Nsun4 (5-cytosine rRNA methyltransferase NSUN4) in Mus musculus

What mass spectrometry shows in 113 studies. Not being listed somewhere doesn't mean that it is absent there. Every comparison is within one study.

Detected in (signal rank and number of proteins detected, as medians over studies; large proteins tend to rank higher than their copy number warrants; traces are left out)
- MIN6 cells [#280 of 8300 (1 study)]
- sperm [#930 of 4200 (1 study)]
- hepatoma cells [#1500 of 8600 (1 study)]
- activated CD4+ T cells [#1900 of 4600 (2 studies, 1400 to 2500)]
- pancreatic cancer organoids [#2100 of 5100 (1 study)]
- N9 microglia [#2400 of 6300 (1 study)]
- cardiac outflow tract [#2500 of 6200 (1 study)]
- NIH-3T3 cells [#2500 of 5700 (3 studies, 1200 to 2900)]
- NSC-34 cells [#2700 of 6300 (1 study)]
- lung adenocarcinoma cells [#2600 of 5500 (1 study)]
- IMG microglial cells [#3100 of 7700 (2 studies, 2700 to 3500)]
- KP-1 cells [#2100 of 3600 (1 study)]
- full-grown oocytes [#2400 of 4200 (1 study)]
- spleen [#3400 of 8800 (2 studies, 950 to 5900)]
- cortical astrocytes [#3000 of 6500 (1 study)]
- cardiomyocytes [#3000 of 5800 (2 studies, 2800 to 3100)]
- left ventricle [#2700 of 5000 (2 studies, 2300 to 3200)]
- heart [#3000 of 5900 (5 studies, 2000 to 4100)]
- B cells [#3400 of 6800 (2 studies, 2800 to 4100)]
- primary myoblasts [#3200 of 6000 (1 study)]
- mIMCD3 cells [#3100 of 5400 (1 study)]
- KPK cells [#2500 of 3700 (1 study)]
- MEF cells [#3100 of 5100 (1 study)]
- mini-oocytes [#3400 of 6000 (1 study)]
- MH22a cells [#3500 of 6300 (1 study)]
- MII oocytes [#3200 of 5200 (2 studies, 3100 to 3300)]
- BMA3.1A7 cells [#3400 of 5500 (1 study)]
- late 1-cell embryo [#3300 of 5200 (2 studies, 3100 to 3500)]
- colon [#4400 of 9400 (2 studies, 2800 to 6100)]
- γδT17 cells [#3600 of 6100 (1 study)]
- naive CD4+ T cells [#3100 of 4500 (1 study)]
- embryonic stem cells [#3600 of 6100 (11 studies, middle half 3200 to 3900)]
- BV-2 cells [#4200 of 8100 (1 study)]
- J774A.1 cells [#3600 of 5900 (1 study)]
- RAW264.7 cells [#3600 of 5700 (2 studies, 3400 to 3700)]
- neural progenitor cells [#3800 of 6300 (1 study)]
- immortalized bone marrow-derived macrophages [#3600 of 5700 (2 studies, 3400 to 3700)]
- pancreatic cancer cells [#4000 of 7100 (1 study)]
- dorsal root ganglion [#4600 of 8800 (2 studies, 3000 to 6100)]
- liver [#4100 of 7000 (12 studies, middle half 3800 to 4500)]
- fibroblasts [#4400 of 7900 (1 study)]
- activated splenocytes [#3500 of 5000 (1 study)]
- embryonic fibroblasts [#4200 of 7200 (6 studies, 3600 to 4900)]
- kidney [#3800 of 5900 (4 studies, 3500 to 4700)]
- Th2 cells [#4200 of 7100 (1 study)]
- Th17 cells [#4000 of 6000 (1 study)]
- Hepa 1-6 cells [#4500 of 7800 (1 study)]
- somites [#4500 of 7800 (1 study)]
- testis [#4700 of 8400 (3 studies, 1100 to 4700)]
- ML-1 cells [#4400 of 7000 (1 study)]
- B16-F10 cells [#4500 of 7400 (1 study)]
- brown adipose tissue [#4400 of 7000 (2 studies, 4000 to 4800)]
- posterior presomitic mesoderm [#4600 of 7800 (1 study)]
- activated B cells [#4700 of 7800 (2 studies, 4400 to 4900)]
- anterior presomitic mesoderm [#4700 of 7800 (1 study)]
- CD8+ T cells [#4500 of 7000 (4 studies, 4100 to 4900)]
- blood progenitor cells [#5000 of 8300 (1 study)]
- colon epithelium (Mus musculus with Citrobacter rodentium) [#4400 of 6300 (1 study)]
- C2C12 cells [#4800 of 7200 (1 study)]
- colon epithelial cells [#5000 of 7700 (1 study)]
- spermatogonia [#5100 of 7300 (1 study)]
- ovary [#5300 of 7900 (1 study)]
- subcutaneous adipose tissue [#6100 of 8700 (1 study)]
- brain [#6500 of 9400 (1 study)]

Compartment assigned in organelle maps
- mitochondrion [cortical neurons, E14TG2a cells]

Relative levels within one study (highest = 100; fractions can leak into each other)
- dorsal root ganglion 100
- fractions of 4T1 cells: blebbisomes 100, motile vesicles 25, 2800 g pellet 15, large extracellular vesicles 9

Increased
- primary B cells from mouse lymph nodes | activated vs naive | quantified only in Activated control (n=3)
- CD19+ B cells sorted from lymph nodes of adult C57BL/6 mice | LPS and IL-4 (24 h) vs naive | 2.9x (n=3)
- CD8+ T cells from wild-type mice | CD3/CD28 stimulation for 48 h vs not stimulated, Foxk1 knockout | 1.9x (n=4)
- decellularized extracellular matrix of colon from mice | DSS colitis day 80 vs healthy | 2.3x (n=5)
- EpCAM+ colonic epithelial cells sorted from distal colon of C57BL/6 mice | wild-type C. rodentium-attached cells (6 dpi) vs uninfected | 1.6x (n=3)
- EpCAM+ colonic epithelial cells sorted from distal colon of C57BL/6 mice | CRM12 C. rodentium-attached cells (6 dpi) vs uninfected | 1.5x (n=3)
- ultrapure mitochondria isolated from hearts of 17-week-old mice | Ssbp1 knockout vs control | 1.8x (n=5)
- immortalized mouse macrophages with CRISPR MARCKS knockout | LPS (24 h) vs untreated, in MARCKS knockout cells | quantified only in KO LPS 24 h (n=3)
- intestinal epithelial cells isolated from the colon of mice | wild-type Citrobacter rodentium infection vs uninfected | 1.4x (n=2)
- liver of mice | liver-specific Lonp1 knockout vs wild type | 4.7x (n=3)
- subcutaneous white adipose tissue of male C57BL/6J mice | cold (5 °C) vs thermoneutral (30 °C), 3 weeks | 2.1x (n=5)

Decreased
- EpCAM+ colonic epithelial cells sorted from distal colon of C57BL/6 mice | C. rodentium-attached vs non-attached cells, wild-type infection at 6 dpi | 1.4x (n=3)
- mouse embryonic stem cells (E14TG2a) differentiated towards epiblast-like cells | 24 h of epiblast-like cell induction vs untreated | 1.7x (n=4)
- Meis1/Hoxa9-transformed mouse leukemic cells | TUT4/7 inhibitor 2266 vs DMSO vehicle | 1.7x (n=4)
- oocyte-like cells (mini-oocytes) induced in culture from mouse embryonic stem cells vs fully grown oocytes collected from ovaries of mice | 4F mini-oocytes (day 21) vs in vivo fully grown oocytes | 1.8x (n=3)
- right ventricle of mice | Pkp2 conditional knockout vs control | 1.3x (n=5)
- sperm from the cauda epididymis of 8-week-old male mice | Tmem232 knockout vs wild type | 2.8x (n=3)

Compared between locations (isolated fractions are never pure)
- Mus musculus | dorsal spinal cord vs dorsal root ganglia | quantified only in DRG (n=6)
- mouse neural stem cells | nucleus vs whole cell input | 1.7x higher (n=4)